## Mus musculus Sema3g – Semaphorin-3G [Q4LFA9]

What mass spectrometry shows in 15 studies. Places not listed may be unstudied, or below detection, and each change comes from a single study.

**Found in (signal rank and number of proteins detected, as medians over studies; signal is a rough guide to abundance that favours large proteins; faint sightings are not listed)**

• glomeruli | no. 1100 of 9700 (1 study)
• kidney glomerulus | no. 1200 of 8800 (1 study)
• podocytes | no. 820 of 3500 (1 study)
• glomerulus | no. 1900 of 5100 (4 studies, 1500 to 2300)
• cerebrospinal fluid | no. 1300 of 1900 (3 studies, 1300 to 1500)
• blood myeloid cells | no. 3700 of 6000 (1 study)
• lung | no. 5800 of 9100 (3 studies, 4600 to 5800)

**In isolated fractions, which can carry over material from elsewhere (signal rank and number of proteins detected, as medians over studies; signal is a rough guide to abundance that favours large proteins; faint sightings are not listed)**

• Renca cells, extracellular vesicles | no. 230 of 840 (1 study)
• brain endothelial cells, extracellular vesicles | no. 1000 of 4900 (1 study)

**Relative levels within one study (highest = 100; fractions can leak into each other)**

• podocytes 100, mesangial cells 1

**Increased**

• pexidartinib (PLX3397) microglia depletion vs untreated control [cerebrospinal fluid of 3-month-old C57BL/6J mice]: 2.1-fold (n=9)

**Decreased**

• Tmed6 knockdown vs control [mouse MIN6 pancreatic beta-cells]: 1.6-fold (n=4)